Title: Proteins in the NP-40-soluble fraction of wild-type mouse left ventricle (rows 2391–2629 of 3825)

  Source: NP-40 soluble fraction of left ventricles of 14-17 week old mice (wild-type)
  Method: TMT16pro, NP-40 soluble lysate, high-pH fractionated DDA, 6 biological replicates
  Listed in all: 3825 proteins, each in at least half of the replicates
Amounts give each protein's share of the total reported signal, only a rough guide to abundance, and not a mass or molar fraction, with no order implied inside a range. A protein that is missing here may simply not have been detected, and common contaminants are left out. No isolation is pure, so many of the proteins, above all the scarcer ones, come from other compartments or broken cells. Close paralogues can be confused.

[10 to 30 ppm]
gene_name	protein_name	usual_location
Aak1	AP2-associated protein kinase 1	cell membrane and membrane
Abhd18	Protein ABHD18	secreted
Abr	Active breakpoint cluster region-related protein	cell projection and dendritic spine
Acsl4	Long-chain-fatty-acid--CoA ligase 4	mitochondrion and peroxisome
Adh1	Alcohol dehydrogenase 1	cytoplasm
Aebp1	Adipocyte enhancer-binding protein 1	secreted and cytoplasm
Afap1l1	Actin filament-associated protein 1-like 1	cytoplasm and cell projection
Agk	Acylglycerol kinase, mitochondrial	mitochondrion
Agt	Angiotensinogen	secreted
Akap13	A-kinase anchor protein 13	cytoplasm and cytosol
Anapc1	Anaphase-promoting complex subunit 1	
Aox1	Aldehyde oxidase 1	cytoplasm
Ap2s1	AP-2 complex subunit sigma	cell membrane and membrane
Arhgap26	Rho GTPase-activating protein 26	cell junction and focal adhesion
Arhgap35	Rho GTPase-activating protein 35	cytoplasm and cytoskeleton
Arhgef12	Rho guanine nucleotide exchange factor 12	cytoplasm and membrane
Asap2	Arf-GAP with SH3 domain, ANK repeat and PH domain-containing protein 2	cytoplasm and Golgi
Atg16l1	Autophagy-related protein 16-1	cytoplasm and preautophagosomal structure membrane
Bche	Cholinesterase	secreted
C1s1	Complement C1s-1 subcomponent	secreted and cell surface
Cacna1c	Voltage-dependent L-type calcium channel subunit alpha-1C	cell membrane and sarcolemma
Capn7	Calpain-7	nucleus
Casp6	Caspase-6	cytoplasm and nucleus
Casz1	Zinc finger protein castor homolog 1	nucleus
Ccar2	Cell cycle and apoptosis regulator protein 2	nucleus and cytoplasm
Cd163	Scavenger receptor cysteine-rich type 1 protein M130	secreted and cell membrane
Cd82	CD82 antigen	cell membrane and cytoplasmic vesicle
Cdc23	Cell division cycle protein 23 homolog	
Cdh2	Cadherin-2	cell membrane and sarcolemma
Cdkn2aip	CDKN2A-interacting protein	nucleus and nucleoplasm
Cfl1	Cofilin-1	nucleus and cytoplasm
Chkb	Choline/ethanolamine kinase	
Cltb	Clathrin light chain B	cytoplasmic vesicle membrane and membrane
Cmtr1	Cap-specific mRNA (nucleoside-2'-O-)-methyltransferase 1	nucleus
Cog5	Conserved oligomeric Golgi complex subunit 5	cytoplasm and cytosol
Cog8	Conserved oligomeric Golgi complex subunit 8	Golgi
Copz1	Coatomer subunit zeta-1	cytoplasm and Golgi
Cox20	Cytochrome c oxidase assembly protein COX20, mitochondrial	mitochondrion
Creld1	Protein disulfide isomerase Creld1	membrane
Csad	Cysteine sulfinic acid decarboxylase	
Csnk1d	Casein kinase I isoform delta	cytoplasm and nucleus
Csnk1e	Casein kinase I isoform epsilon	cytoplasm and nucleus
Csnk1g1	Casein kinase I isoform gamma-1	cytoplasm
Ctc1	CST complex subunit CTC1	nucleus and chromosome
Cygb	Cytoglobin	cytoplasm and nucleus
Dapk3	Death-associated protein kinase 3	nucleus and pml body
Dcaf7	DDB1- and CUL4-associated factor 7	cytoplasm and nucleus
Ddx42	ATP-dependent RNA helicase DDX42	cytoplasm and nucleus
Dhx36	ATP-dependent DNA/RNA helicase DHX36	nucleus and cytoplasm
Dido1	Death-inducer obliterator 1	cytoplasm and nucleus
Dmac1	Distal membrane-arm assembly complex protein 1	mitochondrion
Dnajb5	DnaJ homolog subfamily B member 5	
Dnajc11	DnaJ homolog subfamily C member 11	mitochondrion
Dnajc13	DnaJ heat shock protein family (Hsp40) member C13	
Dpm1	Dolichol-phosphate mannosyltransferase subunit 1	endoplasmic reticulum
Dpp8	Dipeptidyl peptidase 8	cytoplasm
Drap1	Dr1-associated corepressor	nucleus
Eif2s3y	Eukaryotic translation initiation factor 2 subunit 3, Y-linked	
Eif3k	Eukaryotic translation initiation factor 3 subunit K	nucleus and cytoplasm
Entpd1	Ectonucleoside triphosphate diphosphohydrolase 1	membrane and caveola
Epb42	Protein 4.2	cell membrane and cytoplasm
Exosc7	Exosome complex exonuclease RRP42	nucleus and nucleolus
Fam114a2	Protein FAM114A2	
Fam185a	Protein FAM185A	
Fam210a	Protein FAM210A	membrane and mitochondrion
Fam234a	Protein FAM234A	membrane
Fanci	Fanconi anemia group I protein homolog	nucleus and cytoplasm
Fbl	rRNA 2'-O-methyltransferase fibrillarin	nucleus and nucleolus
Fnbp1l	Formin-binding protein 1-like	cytoplasm and cytoskeleton
Focad	Focadhesin	cell junction and focal adhesion
Gak	Cyclin-G-associated kinase	cytoplasm and perinuclear region
Galt	Galactose-1-phosphate uridylyltransferase	
Gbp5	Guanylate-binding protein 5	cytoplasmic vesicle membrane and Golgi
Gcat	2-amino-3-ketobutyrate coenzyme A ligase, mitochondrial	mitochondrion and nucleus
Gcc2	GRIP and coiled-coil domain-containing protein 2	cytoplasm and Golgi
Ghdc	GH3 domain-containing protein	endoplasmic reticulum and nucleus
Gkap1	G kinase-anchoring protein 1	Golgi
Glrx3	Glutaredoxin-3	cytoplasm and cytosol
Gmds	GDP-mannose 4,6 dehydratase	
Gmppa	Mannose-1-phosphate guanylyltransferase regulatory subunit alpha	cytoplasm
Gmpr2	GMP reductase 2	
Gna13	Guanine nucleotide-binding protein subunit alpha-13	membrane and melanosome
Gnb3	Guanine nucleotide-binding protein G(I)/G(S)/G(T) subunit beta-3	
Gnb5	Guanine nucleotide-binding protein subunit beta-5	membrane
Gpt2	Alanine aminotransferase 2	
Gsk3a	Glycogen synthase kinase-3 alpha	
Gtpbp6	Putative GTP-binding protein 6	
H2-L	H-2 class I histocompatibility antigen, L-D alpha chain	membrane
Hbb-b2	Hemoglobin subunit beta-2	
Hbs1l	HBS1-like protein	cytoplasm
Hexim1	Protein HEXIM1	nucleus and cytoplasm
Hif1an	Hypoxia-inducible factor 1-alpha inhibitor	nucleus and cytoplasm
Hnrnph3	Heterogeneous nuclear ribonucleoprotein H3	
Homer1	Homer protein homolog 1	cytoplasm and postsynaptic density
Hspb3	Heat shock protein beta-3	cytoplasm and nucleus
Ighv14-3	Immunoglobulin heavy variable V14-3	
Ilvbl	2-hydroxyacyl-CoA lyase 2	endoplasmic reticulum
Inpp1	Inositol polyphosphate 1-phosphatase	
Inpp4a	Inositol polyphosphate-4-phosphatase type I A	early endosome membrane and recycling endosome membrane
Ipo9	Importin-9	cytoplasm and nucleus
Irgm1	Immunity-related GTPase family M protein 1	Golgi and cell membrane
Ist1	IST1 homolog	cytoplasmic vesicle and cytoplasm
Itga5	Integrin alpha-5	cell membrane and cell junction
Kctd12	BTB/POZ domain-containing protein KCTD12	presynaptic cell membrane and postsynaptic cell membrane
Klc2	Kinesin light chain 2	cytoplasm and cytoskeleton
Klc4	Kinesin light chain 4	cytoplasm and cytoskeleton
Lbr	Delta(14)-sterol reductase LBR	nucleus and cytoplasm
Lcp1	Plastin-2	cytoplasm and cytoskeleton
Lgmn	Legumain	lysosome
Lrrfip1	Leucine-rich repeat flightless-interacting protein 1	nucleus and cytoplasm
Masp2	Mannan-binding lectin serine protease 2	secreted
Memo1	Protein MEMO1	
Mief1	Mitochondrial dynamics protein MID51	mitochondrion
Mindy2	Ubiquitin carboxyl-terminal hydrolase MINDY-2	
Mios	GATOR2 complex protein MIOS	lysosome
Mlst8	Target of rapamycin complex subunit LST8	lysosome and cytoplasm
Mob1b	MOB kinase activator 1B	cytoplasm and nucleus
Mocs3	Adenylyltransferase and sulfurtransferase MOCS3	cytoplasm and cytosol
Mrpl17	Large ribosomal subunit protein bL17m	mitochondrion
Mrpl19	Large ribosomal subunit protein bL19m	mitochondrion
Mrpl2	Large ribosomal subunit protein uL2m	mitochondrion
Mto1	5-taurinomethyluridine-[tRNA] synthase subunit MTO1, mitochondrial	mitochondrion
Mtr	Methionine synthase	cytoplasm
Mybpc2	Myosin-binding protein C, fast-type	
Myzap	Myocardial zonula adherens protein	cytoplasm and cytoskeleton
Napa	Alpha-soluble NSF attachment protein	cell membrane
Nbeal1	Neurobeachin-like 1	
Ndufa11	NADH dehydrogenase [ubiquinone] 1 alpha subcomplex subunit 11	mitochondrion
Ndufaf5	Arginine-hydroxylase NDUFAF5, mitochondrial	mitochondrion
Ndufv2	NADH dehydrogenase [ubiquinone] flavoprotein 2, mitochondrial	mitochondrion
Nedd1	Protein NEDD1	cytoplasm and cytoskeleton
Neurl2	Neuralized-like protein 2	cytoplasm
Nfkb1	Nuclear factor NF-kappa-B p105 subunit	cytoplasm and nucleus
Noa1	Nitric oxide-associated protein 1	mitochondrion
Nop58	Nucleolar protein 58	nucleus and nucleolus
Nrbp1	Nuclear receptor-binding protein	cytoplasm and cell cortex
Nt5c2	Cytosolic purine 5'-nucleotidase	cytoplasm and cytosol
Ntmt1	N-terminal Xaa-Pro-Lys N-methyltransferase 1	nucleus
Nudt19	Acyl-coenzyme A diphosphatase NUDT19	peroxisome
Numb	Protein numb homolog	cell membrane and endosome membrane
Osbpl11	Oxysterol-binding protein-related protein 11	late endosome membrane and Golgi
Osbpl9	Oxysterol-binding protein-related protein 9	late endosome membrane and Golgi
Otub1	Ubiquitin thioesterase OTUB1	cytoplasm
Paf1	RNA polymerase II-associated factor 1 homolog	nucleus
Paip1	Polyadenylate-binding protein-interacting protein 1	cytoplasm
Pank1	Pantothenate kinase 1	nucleus and nucleolus
Papss1	Bifunctional 3'-phosphoadenosine 5'-phosphosulfate synthase 1	
Pcolce	Procollagen C-endopeptidase enhancer 1	secreted
Pcyox1	Prenylcysteine oxidase 1	lysosome
Pecam1	Platelet endothelial cell adhesion molecule	cell membrane and membrane raft
Pex16	Peroxisomal membrane protein PEX16	peroxisome
Pfas	Phosphoribosylformylglycinamidine synthase	cytoplasm
Pggt1b	Geranylgeranyl transferase type-1 subunit beta	
Pgrmc2	Membrane-associated progesterone receptor component 2	membrane and nucleus
Phyh	Phytanoyl-CoA dioxygenase, peroxisomal	peroxisome
Pithd1	PITH domain-containing protein 1	cytoplasm
Plek	Pleckstrin	
Plrg1	Pleiotropic regulator 1	nucleus
Pltp	Phospholipid transfer protein	secreted and nucleus
Pm20d2	Xaa-Arg dipeptidase	
Poglut1	Protein O-glucosyltransferase 1	endoplasmic reticulum
Polr2a	DNA-directed RNA polymerase II subunit RPB1	nucleus and cytoplasm
Pon3	Serum paraoxonase/lactonase 3	secreted and extracellular space
Ppfia1	Ppfia1 protein	
Ppfibp1	Liprin-beta-1	cytoplasm and cell cortex
Ppp3cb	Serine/threonine-protein phosphatase 2B catalytic subunit beta isoform	cytoplasm
Prdx4	Peroxiredoxin-4	cytoplasm and endoplasmic reticulum
Prkar2b	cAMP-dependent protein kinase type II-beta regulatory subunit	cytoplasm and cell membrane
Prnp	Major prion protein	cell membrane and Golgi
Prpf4	U4/U6 small nuclear ribonucleoprotein Prp4	nucleus
Psmb2	Proteasome subunit beta type-2	cytoplasm and nucleus
Psmd8	26S proteasome non-ATPase regulatory subunit 8	
Ptbp2	Polypyrimidine tract-binding protein 2	nucleus
Ptk2	Focal adhesion kinase 1	cell junction and focal adhesion
Ptrh2	Peptidyl-tRNA hydrolase 2, mitochondrial	mitochondrion
Pygl	Glycogen phosphorylase, liver form	cytoplasm and cytosol
Rab13	Ras-related protein Rab-13	cell membrane and cytoplasmic vesicle membrane
Rab3gap1	Rab3 GTPase-activating protein catalytic subunit	cytoplasm and endoplasmic reticulum
Rabgap1l	Rab GTPase-activating protein 1-like	early endosome and Golgi
Rad50	DNA repair protein RAD50	nucleus and chromosome
Rap1gds1	Rap1 GTPase-GDP dissociation stimulator 1	cytoplasm and cytosol
Rasgrp2	RAS guanyl-releasing protein 2	cytoplasm and cytosol
Rcc2	Protein RCC2	nucleus and nucleolus
Rdh13	Retinol dehydrogenase 13	mitochondrion
Renbp	N-acylglucosamine 2-epimerase	
Rhot2	Mitochondrial Rho GTPase 2	mitochondrion
Rpap3	RNA polymerase II-associated protein 3	
Saa4	Serum amyloid A-4 protein	secreted
Sardh	Sarcosine dehydrogenase, mitochondrial	mitochondrion
Sart1	U4/U6.U5 tri-snRNP-associated protein 1	nucleus
Sdsl	Serine dehydratase-like	
Sec16a	Protein transport protein Sec16A	endoplasmic reticulum and Golgi
Sec23b	Protein transport protein Sec23B	cytoplasmic vesicle and copii-coated vesicle membrane
Sh3bgr	SH3 domain-binding glutamic acid-rich protein	
Skic2	Superkiller complex protein 2	nucleus and cytoplasm
Slc25a35	Solute carrier family 25 member 35	mitochondrion
Slfn5	Schlafen family member 5	
Smad4	Mothers against decapentaplegic homolog 4	cytoplasm and nucleus
Smpd2	Sphingomyelin phosphodiesterase 2	cell membrane
Spon1	Spondin-1	secreted and extracellular space
Srpk2	SRSF protein kinase 2	cytoplasm and nucleus
Srpk3	SRSF protein kinase 3	nucleus and cytoplasm
Stat1	Signal transducer and activator of transcription 1	cytoplasm and nucleus
Stau1	Double-stranded RNA-binding protein Staufen homolog 1	cytoplasm and rough endoplasmic reticulum
Stbd1	Starch-binding domain-containing protein 1	preautophagosomal structure membrane and endoplasmic reticulum
Syne2	Nesprin-2	nucleus and sarcoplasmic reticulum membrane
Synj1	Synaptojanin-1	cytoplasm and perinuclear region
Tacc1	Transforming acidic coiled-coil-containing protein 1	cytoplasm and nucleus
Tap2	Antigen peptide transporter 2	endoplasmic reticulum
Tax1bp1	Tax1-binding protein 1 homolog	cytoplasm and mitochondrion
Tbcd	Tubulin-specific chaperone D	cell junction and tight junction
Tdrkh	Tudor and KH domain-containing protein	cytoplasm and mitochondrion
Timm17b	Mitochondrial import inner membrane translocase subunit Tim17-B	mitochondrion
Tiprl	TIP41-like protein	cytoplasm
Tollip	Toll-interacting protein	cytoplasm and endosome
Tpt1	Translationally-controlled tumor protein	cytoplasm
Trappc11	Trafficking protein particle complex subunit 11	Golgi
Trappc12	Trafficking protein particle complex subunit 12	endoplasmic reticulum and nucleus
Tspan31	Tetraspanin-31	membrane
Tubb1	Tubulin beta-1 chain	cytoplasm and cytoskeleton
Tubb2a	Tubulin beta-2A chain	cytoplasm and cytoskeleton
Txnip	Thioredoxin-interacting protein	cytoplasm
Ube4a	Ubiquitin conjugation factor E4 A	cytoplasm
Ube4b	Ubiquitin conjugation factor E4 B	cytoplasm and nucleus
Upf2	Regulator of nonsense transcripts 2	cytoplasm and perinuclear region
Uqcc1	Ubiquinol-cytochrome c reductase complex assembly factor 1	mitochondrion and cytoplasmic vesicle
Urod	Uroporphyrinogen decarboxylase	cytoplasm and cytosol
Usp2	Ubiquitin carboxyl-terminal hydrolase 2	cytoplasm and perinuclear region
Vamp8	Vesicle-associated membrane protein 8	lysosome and late endosome membrane
Vps33a	Vacuolar protein sorting-associated protein 33A	cytoplasmic vesicle and late endosome membrane
Vps35l	VPS35 endosomal protein-sorting factor-like	membrane and endosome
Vti1b	Vesicle transport through interaction with t-SNAREs homolog 1B	early endosome membrane and late endosome membrane
Vwf	von Willebrand factor	secreted and extracellular space
Wasf2	Actin-binding protein WASF2	cytoplasm and cytoskeleton
Washc2	WASH complex subunit 2	early endosome membrane and cell membrane
Wdr37	WD repeat-containing protein 37	cytoplasm and nucleus
Wdsub1	WD repeat, SAM and U-box domain-containing protein 1	
Wwp2	NEDD4-like E3 ubiquitin-protein ligase WWP2	nucleus
Zfr	Zinc finger RNA-binding protein	nucleus and cytoplasm